Protein changes after 48 h of spermidine starvation in Leishmania donovani spermidine synthase-deletion promastigotes

Leishmania donovani promastigotes without spermidine synthase depend on external spermidine. Cells grown with spermidine were washed into spermidine-free medium and sampled after 48 h for comparison with cells collected before the switch.

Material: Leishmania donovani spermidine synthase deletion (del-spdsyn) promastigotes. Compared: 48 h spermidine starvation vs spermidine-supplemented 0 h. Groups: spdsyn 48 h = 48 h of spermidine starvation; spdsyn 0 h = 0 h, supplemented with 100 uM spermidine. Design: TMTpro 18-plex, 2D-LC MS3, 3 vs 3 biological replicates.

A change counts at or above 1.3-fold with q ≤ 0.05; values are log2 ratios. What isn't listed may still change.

Of 5908 proteins tested, 108 were higher and 193 lower in “spdsyn 48 h” than in “spdsyn 0 h”.

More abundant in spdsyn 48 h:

| Gene | Description | Log2 fold change | Same direction in |
| --- | --- | --- | --- |
| LDBPK_151300b | IQ calmodulin-binding motif family protein | +3.0 | 3/3 |
| LDBPK_231750 | Ciliary basal body-associated, B9 family protein | +2.7 | 3/3 |
| LDBPK_091050 | Chorein N-terminal domain-containing protein | +2.3 | 3/3 |
| LDBPK_352690 | Uncharacterized protein | +2.0 | 3/3 |
| LDBPK_091170 | Uncharacterized protein | +1.7 | 3/3 |
| LDBPK_303160 | S-adenosylmethionine decarboxylase proenzyme-like, putative | +1.6 | 3/3 |
| LDBPK_280850 | Putative dual-specificity protein phosphatase, putative | +1.5 | 3/3 |
| LDBPK_281250 | Long-chain-fatty-acid-coA ligase protein,putative | +1.3 | 3/3 |
| LDBPK_290640 | ATP-binding cassette protein subfamily A, member 10, putative | +1.2 | 3/3 |
| LDBPK_081220 | Dimethylargininase | +1.0 | 3/3 |
| LDBPK_282560 | WW domain-containing protein | +0.9 | 3/3 |
| LDBPK_242320 | Hypothetical predicted multi-pass transmembrane protein | +0.9 | 3/3 |
| LDBPK_080650 | Amastin surface glycofamily protein | +0.9 | 3/3 |
| LDBPK_131220 | Uncharacterized protein | +0.8 | 3/3 |
| LDBPK_141570 | Uncharacterized protein | +0.8 | 3/3 |
| LDBPK_210070 | Uncharacterized protein | +0.8 | 3/3 |
| LDBPK_352600 | Cytochrome P450 reductase, putative | +0.8 | 3/3 |
| LDBPK_210730 | Metallo-beta-lactamase family-like protein | +0.8 | 3/3 |
| LDBPK_080800 | Uncharacterized protein | +0.8 | 3/3 |
| LDBPK_190970 | 4-coumarate:coa ligase-like protein | +0.8 | 3/3 |
| LDBPK_050310 | Uncharacterized protein | +0.8 | 3/3 |
| LDBPK_141450 | Inositol-3-phosphate synthase | +0.7 | 3/3 |
| LDBPK_270340 | TSNAXIP1_N domain-containing protein | +0.7 | 3/3 |
| LDBPK_364900 | Uncharacterized protein | +0.7 | 3/3 |
| LDBPK_363620 | NIPSNAP domain-containing protein | +0.7 | 3/3 |
| LDBPK_231120 | Cytosolic leucyl aminopeptidase | +0.7 | 3/3 |
| LDBPK_211970 | Rad60-SLD_2 domain-containing protein | +0.7 | 3/3 |
| LDBPK_362780 | Methyltransf_11 domain-containing protein | +0.7 | 3/3 |
| LDBPK_282640 | T-cell immunomodulatory protein TIP C2 domain-containing protein | +0.7 | 3/3 |
| LDBPK_311210 | Cytochrome b5 heme-binding domain-containing protein | +0.7 | 3/3 |
| LDBPK_283230 | Uncharacterized protein | +0.6 | 3/3 |
| LDBPK_280240 | Glycerol-3-phosphate dehydrogenase | +0.6 | 3/3 |
| LDBPK_281700 | Hydrolase, alpha/beta fold family, putative | +0.6 | 3/3 |
| LDBPK_350990 | Aldose 1-epimerase, putative | +0.6 | 3/3 |
| LDBPK_120330 | PUM-HD domain-containing protein | +0.6 | 3/3 |
| LDBPK_250110 | Uncharacterized protein | +0.6 | 3/3 |
| LDBPK_364000 | Aminomethyltransferase | +0.6 | 3/3 |
| LDBPK_200400 | Sugar (And other) transporter/Major Facilitator Superfamily, putative | +0.6 | 3/3 |
| LDBPK_181330 | C3H1-type domain-containing protein | +0.6 | 3/3 |
| LDBPK_351490 | Arginase | +0.6 | 3/3 |
| LDBPK_312230 | ARM-like helical domain-containing protein | +0.6 | 3/3 |
| LDBPK_333150 | Uncharacterized protein | +0.6 | 3/3 |
| LDBPK_340530 | Phosphoglycan beta 1,2 arabinosyltransferase, (SCA like) | +0.6 | 3/3 |
| LDBPK_131560 | Uncharacterized protein | +0.5 | 3/3 |
| LDBPK_322820 | VASt domain-containing protein | +0.5 | 3/3 |
| LDBPK_281990 | Methyltransferase family protein | +0.5 | 3/3 |
| LDBPK_364600 | Alternative oxidase | +0.5 | 3/3 |
| LDBPK_290110 | Uncharacterized protein | +0.5 | 3/3 |
| LDBPK_211930 | Nodulin-like domain-containing protein | +0.5 | 3/3 |
| LDBPK_060910 | Acyl-coenzyme a dehydrogenase, putative | +0.5 | 3/3 |
| LDBPK_302930 | Mitogen-activated protein kinase 5, putative | +0.5 | 3/3 |
| LDBPK_366540 | Glucose transporter, lmgt3 | +0.5 | 3/3 |
| LDBPK_231050 | Quinone oxidoreductase-like protein | +0.5 | 3/3 |
| LDBPK_323600 | Alpha/beta hydrolase family protein | +0.5 | 3/3 |
| LDBPK_111210 | ATP-binding cassette protein subfamily A, member 2, putative | +0.5 | 3/3 |
| LDBPK_292420 | Enoyl-CoA hydratase/isomerase-like protein | +0.5 | 3/3 |
| LDBPK_030490 | Uncharacterized protein | +0.5 | 3/3 |
| LDBPK_283180 | C3H1-type domain-containing protein | +0.5 | 3/3 |
| LDBPK_261530 | Trifunctional enzyme alpha subunit, mitochondrial-like protein | +0.5 | 3/3 |
| LDBPK_313060 | NAD(+) diphosphatase | +0.5 | 3/3 |
| LDBPK_201310 | DUF1935 domain-containing protein | +0.5 | 3/3 |
| LDBPK_350720 | Endo/exonuclease/phosphatase domain-containing protein | +0.5 | 3/3 |
| LDBPK_323280 | ATP-binding cassette protein subfamily B, member 3, putative | +0.5 | 3/3 |
| LDBPK_252540 | Aminopeptidase P1, putative | +0.5 | 3/3 |
| LDBPK_342510 | Guanine nucleotide-binding protein subunit beta-like protein | +0.4 | 3/3 |
| LDBPK_332880 | Eukaryotic translation initiation factor 5B | +0.4 | 3/3 |
| LDBPK_240400 | TPR repeat family protein | +0.4 | 3/3 |
| LDBPK_352430 | Uncharacterized protein | +0.4 | 3/3 |
| LDBPK_283140 | Glutamate dehydrogenase | +0.4 | 3/3 |
| LDBPK_010050 | Propionyl-CoA carboxylase | +0.4 | 3/3 |
| LDBPK_261380 | Guanine nucleotide-binding protein subunit beta-like protein | +0.4 | 3/3 |
| LDBPK_360760 | MP18 RNA editing complex protein, putative | +0.4 | 3/3 |
| LDBPK_350780 | CBS domain protein, conserved | +0.4 | 3/3 |
| LDBPK_321660 | Mannose-6-phosphate isomerase | +0.4 | 3/3 |
| LDBPK_300570 | LMBR1-like membrane family protein | +0.4 | 3/3 |
| LDBPK_151070 | NAD-specific glutamate dehydrogenase | +0.4 | 3/3 |
| LDBPK_242150 | Transketolase | +0.4 | 3/3 |
| LDBPK_331690 | Short chain dehydrogenase family protein | +0.4 | 3/3 |
| LDBPK_140460 | CS domain-containing protein | +0.4 | 3/3 |
| LDBPK_241850 | Fatty acid transporter protein-like protein | +0.4 | 3/3 |
| LDBPK_301680 | CRAL-TRIO domain-containing protein | +0.4 | 3/3 |
| LDBPK_010110 | Glutaredoxin-like protein | +0.4 | 3/3 |
| LDBPK_171060 | PDEase domain-containing protein | +0.4 | 3/3 |
| LDBPK_272390 | 3-oxoacyl-(Acyl-carrier protein) reductase-like protein | +0.4 | 3/3 |
| LDBPK_362110 | Uncharacterized protein | +0.4 | 3/3 |
| LDBPK_282700 | Acyl-CoA dehydrogenase, putative | +0.4 | 3/3 |
| LDBPK_260780 | Glutathione peroxidase | +0.4 | 3/3 |
| LDBPK_312100 | Uncharacterized protein | +0.4 | 3/3 |
| LDBPK_261430 | Uncharacterized protein | +0.4 | 3/3 |
| LDBPK_301630 | Ferric reductase, putative | +0.4 | 3/3 |
| LDBPK_281300 | Copine i-like protein | +0.4 | 3/3 |
| LDBPK_331420 | QA-SNARE protein putative | +0.4 | 3/3 |
| LDBPK_310260 | ATP-dependent RNA helicase, putative | +0.4 | 3/3 |
| LDBPK_331010 | Nicotinate phosphoribosyltransferase | +0.4 | 3/3 |
| LDBPK_365830 | G-actin binding protein, putative | +0.4 | 3/3 |
| LDBPK_120340 | Uncharacterized protein | +0.4 | 3/3 |
| LDBPK_180900 | Glycosyltransferase, putative | +0.4 | 3/3 |
| LDBPK_230580 | Acetyl-coenzyme A synthetase | +0.4 | 3/3 |
| LDBPK_300280 | LIM zinc-binding domain-containing protein | +0.4 | 3/3 |
| LDBPK_340830 | Serine/threonine-protein phosphatase | +0.4 | 3/3 |
| LDBPK_161590 | Uncharacterized protein | +0.4 | 3/3 |
| LDBPK_050350 | N(1),N(8)-bis(glutathionyl)spermidine reductase | +0.4 | 3/3 |
| LDBPK_060760 | Threonine ammonia-lyase | +0.4 | 3/3 |
| LDBPK_342230 | Tr-type G domain-containing protein | +0.4 | 3/3 |
| LDBPK_320080 | Glycylpeptide N-tetradecanoyltransferase | +0.4 | 3/3 |
| LDBPK_343170 | Uncharacterized protein | +0.4 | 3/3 |
| LDBPK_110660 | Uncharacterized protein | +0.4 | 3/3 |
| LDBPK_332220 | Glycerolphosphate mutase, putative | +0.4 | 3/3 |

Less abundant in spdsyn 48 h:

| Gene name | Description | Log2 fold change | Same direction in |
| --- | --- | --- | --- |
| LDBPK_331550 | RRM domain-containing protein | -1.8 | 3/3 |
| LDBPK_220100 | Amino acid permease, putative | -1.8 | 3/3 |
| LDBPK_140470 | Cystathionine beta-lyase-like protein | -1.3 | 3/3 |
| LDBPK_070910 | Flavoprotein subunit-like protein | -1.3 | 3/3 |
| LDBPK_366520 | Carboxypeptidase, putative | -1.2 | 3/3 |
| LDBPK_010520 | Fatty acyl CoA synthetase 2, putative | -1.1 | 3/3 |
| LDBPK_101440 | Phosphate transporter | -1.1 | 3/3 |
| LDBPK_230890 | RRM domain-containing protein | -1.1 | 3/3 |
| LDBPK_040070 | DNA topoisomerase type IB small subunit | -1.1 | 3/3 |
| LDBPK_140180 | Carboxypeptidase, putative | -1.1 | 3/3 |
| LDBPK_290290 | D-lactate dehydrogenase-like protein | -1.1 | 3/3 |
| LDBPK_071020 | Splicing factor ptsr1-like protein | -1.0 | 3/3 |
| LDBPK_323820 | 3-hydroxyisobutyryl-coenzyme a hydrolase-like protein | -1.0 | 3/3 |
| LDBPK_342920 | CCHC-type domain-containing protein | -0.9 | 3/3 |
| LDBPK_040160 | Surface antigen-like protein | -0.9 | 3/3 |
| LDBPK_311850 | Amino acid permease | -0.9 | 3/3 |
| LDBPK_210980 | Hypoxanthine phosphoribosyltransferase | -0.8 | 3/3 |
| LDBPK_313050 | Squalene synthase | -0.8 | 3/3 |
| LDBPK_365720 | Uncharacterized protein | -0.8 | 3/3 |
| LDBPK_291610 | Nodulin-like family protein | -0.8 | 3/3 |
| LDBPK_100130 | Uncharacterized protein | -0.8 | 3/3 |
| LDBPK_201110 | Uncharacterized protein | -0.8 | 3/3 |
| LDBPK_020710 | Peptidyl-dipeptidase, putative | -0.8 | 3/3 |
| LDBPK_323140 | ATP binding protein-like protein | -0.8 | 3/3 |
| LDBPK_280980 | Ribonucleoside-diphosphate reductase | -0.7 | 3/3 |
| LDBPK_301440 | N-acyl-L-amino acid amidohydrolase, putative | -0.7 | 3/3 |
| LDBPK_354470 | Uncharacterized protein | -0.7 | 3/3 |
| LDBPK_364840 | t-SNARE coiled-coil homology domain-containing protein | -0.7 | 3/3 |
| LDBPK_351690 | Uncharacterized protein | -0.7 | 3/3 |
| LDBPK_110820 | Uncharacterized protein | -0.7 | 3/3 |
| LDBPK_140240 | HIT domain-containing protein | -0.7 | 3/3 |
| LDBPK_332400 | Uncharacterized protein | -0.7 | 3/3 |
| LDBPK_040300 | Beta-fructofuranosidase, putative | -0.7 | 3/3 |
| LDBPK_071340 | Amino acid transporter, putative | -0.7 | 3/3 |
| LDBPK_240780 | Malic enzyme | -0.7 | 3/3 |
| LDBPK_100150 | Nucleoside phosphatase, putative | -0.7 | 3/3 |
| LDBPK_332980 | Uncharacterized protein | -0.7 | 3/3 |
| LDBPK_201670 | Uncharacterized protein | -0.7 | 3/3 |
| LDBPK_350840 | Aspartate aminotransferase, putative | -0.7 | 3/3 |
| LDBPK_310010 | 5-methyltetrahydropteroyltriglutamate--homocysteine S-methyltransferase | -0.6 | 3/3 |
| LDBPK_282370 | Glycoprotein 96-92, putative | -0.6 | 3/3 |
| LDBPK_211450 | Thymidine kinase | -0.6 | 3/3 |
| LDBPK_342390 | Uncharacterized protein | -0.6 | 3/3 |
| LDBPK_302740 | TPR domain protein, conserved | -0.6 | 3/3 |
| LDBPK_060300 | MYND finger domain-like protein | -0.6 | 3/3 |
| LDBPK_323220 | Chaperone protein DNAj, putative | -0.6 | 3/3 |
| LDBPK_190490 | Uncharacterized protein | -0.6 | 3/3 |
| LDBPK_252490 | Integral membrane protein | -0.6 | 3/3 |
| LDBPK_110680 | Nodulin-like domain-containing protein | -0.6 | 3/3 |
| LDBPK_110150 | Uncharacterized protein | -0.6 | 3/3 |
| LDBPK_101370 | Uncharacterized protein | -0.6 | 3/3 |
| LDBPK_312130 | Uncharacterized protein | -0.6 | 3/3 |
| LDBPK_060550 | Uncharacterized protein | -0.6 | 3/3 |
| LDBPK_351050 | Cupin_5 domain-containing protein | -0.6 | 3/3 |
| LDBPK_321690 | Uncharacterized protein | -0.6 | 3/3 |
| LDBPK_292940 | RRM domain-containing protein | -0.6 | 3/3 |
| LDBPK_360800 | C3H1-type domain-containing protein | -0.6 | 3/3 |
| LDBPK_140710 | Elongation of fatty acids protein | -0.6 | 3/3 |
| LDBPK_240190 | Transcription elongation factor-like protein | -0.6 | 3/3 |
| LDBPK_353730 | Ribulose-phosphate 3-epimerase, putative | -0.6 | 3/3 |
| LDBPK_030260 | FYVE-type domain-containing protein | -0.6 | 3/3 |
| LDBPK_323110 | Nucleoside diphosphate kinase | -0.6 | 3/3 |
| LDBPK_353530 | Uncharacterized protein | -0.6 | 3/3 |
| LDBPK_161620 | Timeless N-terminal domain-containing protein | -0.6 | 3/3 |
| LDBPK_365870 | Isoleucyl-tRNA synthetase | -0.6 | 3/3 |
| LDBPK_366560 | Glucose transporter, lmgt1 | -0.6 | 3/3 |
| LDBPK_310090 | C3H1-type domain-containing protein | -0.6 | 3/3 |
| LDBPK_010540 | Long chain fatty acid CoA ligase, putative | -0.6 | 3/3 |
| LDBPK_262290 | Nitrilase, putative | -0.6 | 3/3 |
| LDBPK_200900 | Transcription elongation factor 1 domain-containing protein | -0.6 | 3/3 |
| LDBPK_170120 | ATP pyrophosphate-lyase | -0.6 | 3/3 |
| LDBPK_262410 | zf-primase domain-containing protein | -0.6 | 3/3 |
| LDBPK_302230 | DUF155 domain-containing protein | -0.6 | 3/3 |
| LDBPK_010550 | Long chain fatty acid CoA ligase, putative | -0.5 | 3/3 |
| LDBPK_361900 | Ras-like small GTPases, putative | -0.5 | 3/3 |
| LDBPK_220720 | Uncharacterized protein | -0.5 | 3/3 |
| LDBPK_070930 | Phosphoacetylglucosamine mutase | -0.5 | 3/3 |
| LDBPK_262590 | Uncharacterized protein | -0.5 | 3/3 |
| LDBPK_311120 | GOLD domain-containing protein | -0.5 | 3/3 |
| LDBPK_120740 | N-ethylmaleimide reductase-like protein | -0.5 | 3/3 |
| LDBPK_040590 | Ankyrin repeats (3 copies) family protein | -0.5 | 3/3 |
| LDBPK_191470 | PIH1 domain-containing protein | -0.5 | 3/3 |
| LDBPK_020580 | Uncharacterized protein | -0.5 | 3/3 |
| LDBPK_340550 | Ch34 protein | -0.5 | 3/3 |
| LDBPK_090970 | Calmodulin | -0.5 | 3/3 |
| LDBPK_354770 | MCAK-like kinesin, putative | -0.5 | 3/3 |
| LDBPK_261680 | Sphingolipid 4-desaturase | -0.5 | 3/3 |
| LDBPK_291260 | EF-hand domain-containing protein | -0.5 | 3/3 |
| LDBPK_210050 | Uncharacterized protein | -0.5 | 3/3 |
| LDBPK_071030 | Serine/threonine kinase, putative | -0.5 | 3/3 |
| LDBPK_302990 | Glyceraldehyde-3-phosphate dehydrogenase | -0.5 | 3/3 |
| LDBPK_231780 | RING-type domain-containing protein | -0.5 | 3/3 |
| LDBPK_301910 | Succinyl-coa:3-ketoacid-coenzyme a transferase-like protein | -0.5 | 3/3 |
| LDBPK_270150 | C3H1-type domain-containing protein | -0.5 | 3/3 |
| LDBPK_280170 | Phopshatase, putative | -0.5 | 3/3 |
| LDBPK_230190 | Uncharacterized protein | -0.5 | 3/3 |
| LDBPK_353150 | ATP-dependent RNA helicase eIF4A | -0.5 | 3/3 |
| LDBPK_360060 | L-ribulokinase, putative | -0.5 | 3/3 |
| LDBPK_290580 | Exonuclease domain-containing protein | -0.5 | 3/3 |
| LDBPK_150350 | Ecotin, putative | -0.5 | 3/3 |
| LDBPK_270570 | UBA domain-containing protein | -0.5 | 3/3 |
| LDBPK_361320 | Fructose-bisphosphate aldolase | -0.5 | 3/3 |
| LDBPK_210850 | Uncharacterized protein | -0.5 | 3/3 |
| LDBPK_362190 | TPR repeat family protein | -0.5 | 3/3 |
| LDBPK_201320 | Calpain-like cysteine peptidase, putative | -0.5 | 3/3 |
| LDBPK_353930 | Calmodulin-like protein | -0.5 | 3/3 |
| LDBPK_160560 | Uridine 5'-monophosphate synthase | -0.5 | 3/3 |
| LDBPK_220630 | Protein kinase, putative | -0.5 | 3/3 |
| LDBPK_230680 | tRNA-binding domain-containing protein | -0.5 | 3/3 |
| LDBPK_340870 | Elongation factor 1-beta | -0.5 | 3/3 |
| LDBPK_241840 | Inhibitor of cysteine peptidase | -0.5 | 3/3 |
| LDBPK_302210 | C3H1-type domain-containing protein | -0.5 | 3/3 |
| LDBPK_230010 | Uncharacterized protein | -0.5 | 3/3 |
| LDBPK_291680 | Glutamamyl carboxypeptidase, putative | -0.5 | 3/3 |
| LDBPK_231980 | Nucleoside_2-deoxyribosyltransferase_putative/Pfa m:PF05014 | -0.5 | 3/3 |
| LDBPK_272680 | Amino acid permease, putative | -0.5 | 3/3 |
| LDBPK_365480 | Uncharacterized protein | -0.5 | 3/3 |
| LDBPK_365010 | Paraflagellar rod component, putative | -0.5 | 3/3 |
| LDBPK_311200 | Cytochrome b5 heme-binding domain-containing protein | -0.5 | 3/3 |
| LDBPK_120180 | Uncharacterized protein | -0.5 | 3/3 |
| LDBPK_111050 | Pretranslocation protein, alpha subunit, putative | -0.5 | 3/3 |
| LDBPK_151500 | Proliferating cell nuclear antigen | -0.5 | 3/3 |
| LDBPK_272120 | Thioredoxin domain-containing protein | -0.5 | 3/3 |
| LDBPK_362120 | Uncharacterized protein | -0.5 | 3/3 |
| LDBPK_120590 | PriCT_2 domain-containing protein | -0.5 | 3/3 |
| LDBPK_281150 | Uncharacterized protein | -0.5 | 3/3 |
| LDBPK_292570 | 60S ribosomal protein L13, putative | -0.5 | 3/3 |
| LDBPK_362050 | Mismatch repair protein MSH8, putative | -0.5 | 3/3 |
| LDBPK_360830 | Uncharacterized protein | -0.4 | 3/3 |
| LDBPK_354620 | SET domain family protein | -0.4 | 3/3 |
| LDBPK_241710 | Fatty acyl-CoA reductase | -0.4 | 3/3 |
| LDBPK_362850 | Mitochondrial ATP-dependent zinc metallopeptidase, putative | -0.4 | 3/3 |
| LDBPK_366880 | Uncharacterized protein | -0.4 | 3/3 |
| LDBPK_150430 | 60S acidic ribosomal protein, putative | -0.4 | 3/3 |
| LDBPK_170310 | Uncharacterized protein | -0.4 | 3/3 |
| LDBPK_262560 | Serine/threonine-protein phosphatase | -0.4 | 3/3 |
| LDBPK_041020 | rRNA biogenesis protein RRP36 | -0.4 | 3/3 |
| LDBPK_044360 | 2-Hacid_dh_C domain-containing protein | -0.4 | 3/3 |
| LDBPK_271940 | D-lactate dehydrogenase-like protein | -0.4 | 3/3 |
| LDBPK_161640 | DNA polymerase | -0.4 | 3/3 |
| LDBPK_201190 | Endo-1,4-beta-xylanase z-like protein | -0.4 | 3/3 |
| LDBPK_070230 | Golgi/lysosome glycoprotein, putative | -0.4 | 3/3 |
| LDBPK_321780 | Uncharacterized protein | -0.4 | 3/3 |
| LDBPK_312000 | Tryparedoxin-like protein | -0.4 | 3/3 |
| LDBPK_302760 | Uncharacterized protein | -0.4 | 3/3 |
| LDBPK_220060 | Uncharacterized protein | -0.4 | 3/3 |
| LDBPK_301430 | PSP1 C-terminal domain-containing protein | -0.4 | 3/3 |
| LDBPK_321800 | DNA polymerase alpha subunit B | -0.4 | 3/3 |
| LDBPK_322980 | Prefoldin subunit family protein | -0.4 | 3/3 |
| LDBPK_242140 | 60S ribosomal protein L26, putative | -0.4 | 3/3 |
| LDBPK_352040 | 60S ribosomal protein L32 | -0.4 | 3/3 |
| LDBPK_210300 | Phosphotransferase | -0.4 | 3/3 |
| LDBPK_352170 | Uncharacterized protein | -0.4 | 3/3 |
| LDBPK_311130 | N-acyl-L-amino acid amidohydrolase, putative | -0.4 | 3/3 |
| LDBPK_320770 | Outer_row_dynein-assembly_protein_7/GeneDB:LmjF.3 2.0730 | -0.4 | 3/3 |
| LDBPK_100070 | Dehydrogenase-like protein | -0.4 | 3/3 |
| LDBPK_040690 | Axonemal dynein light chain, putative | -0.4 | 3/3 |
| LDBPK_072480 | 60S acidic ribosomal protein P0 | -0.4 | 3/3 |
| LDBPK_150540 | Ecotin, putative | -0.4 | 3/3 |
| LDBPK_290890 | High mobility group protein homolog tdp-1, putative | -0.4 | 3/3 |
| LDBPK_330660 | Uncharacterized protein | -0.4 | 3/3 |
| LDBPK_150860 | Dolichol phosphate-mannose biosynthesis regulatory protein | -0.4 | 3/3 |
| LDBPK_061270 | Uncharacterized protein | -0.4 | 3/3 |
| LDBPK_150740 | Uncharacterized protein | -0.4 | 3/3 |
| LDBPK_342610 | Serine/threonine-protein phosphatase | -0.4 | 3/3 |
| LDBPK_363950 | 60S ribosomal protein L10a, putative | -0.4 | 3/3 |
| LDBPK_030330 | Protein kinase, putative | -0.4 | 3/3 |
| LDBPK_171540 | Uncharacterized protein | -0.4 | 3/3 |
| LDBPK_281330 | FHA domain-containing protein | -0.4 | 3/3 |
| LDBPK_310430 | Calpain-like cysteine peptidase, putative | -0.4 | 3/3 |
| LDBPK_070430 | Acetylornithine deacetylase | -0.4 | 3/3 |
| LDBPK_231620 | Transmembrane protein | -0.4 | 3/3 |
| LDBPK_324110 | Uncharacterized protein | -0.4 | 3/3 |
| LDBPK_342360 | Flagellar attachment zone protein 1 conserved domain-containing protein | -0.4 | 3/3 |
| LDBPK_251130 | MGT2 magnesium transporter | -0.4 | 3/3 |
| LDBPK_240590 | Hypothetical predicted transmembrane protein | -0.4 | 3/3 |
| LDBPK_360600 | Cell division related protein kinase 2 | -0.4 | 3/3 |
| LDBPK_161570 | Kinesin, putative | -0.4 | 3/3 |
| LDBPK_323940 | Cyclin-dependent kinases regulatory subunit | -0.4 | 3/3 |
| LDBPK_354140 | Uncharacterized protein | -0.4 | 3/3 |
| LDBPK_300930 | Amastin-like surface protein-like protein | -0.4 | 3/3 |
| LDBPK_191180 | CHCH domain-containing protein | -0.4 | 3/3 |
| LDBPK_131410 | 60S ribosomal protein L44, putative | -0.4 | 3/3 |
| LDBPK_283100 | Uncharacterized protein | -0.4 | 3/3 |
| LDBPK_321820 | Zinc finger protein 2, putative | -0.4 | 3/3 |
| LDBPK_281960 | Probable methylthioribulose-1-phosphate dehydratase | -0.4 | 3/3 |
| LDBPK_230520 | Uncharacterized protein | -0.4 | 3/3 |
| LDBPK_364780 | Myosin heavy chain kinase a-like protein | -0.4 | 3/3 |
| LDBPK_300800 | 4-methyl-5(Beta-hydroxyethyl)-thiazole monophosphate synthesis protein, putative | -0.4 | 3/3 |
| LDBPK_050040 | Paraflagellar rod component par4, putative | -0.4 | 3/3 |
| LDBPK_350240 | 60S ribosomal protein L30 | -0.4 | 3/3 |
| LDBPK_030240 | Ribosomal protein L38, putative | -0.4 | 3/3 |
| LDBPK_282220 | Mitochondrial DEAD box protein, putative | -0.4 | 3/3 |

The S-adenosylmethionine decarboxylase-like protein, thought to be the activating partner of the polyamine-synthesis enzyme, rises about threefold, alongside flagellar basal-body and calmodulin-binding proteins. Amino acid permeases, carboxypeptidases and a phosphate transporter decrease. The starved cells were also moved to fresh medium, so time in new culture may add to the effect of spermidine loss.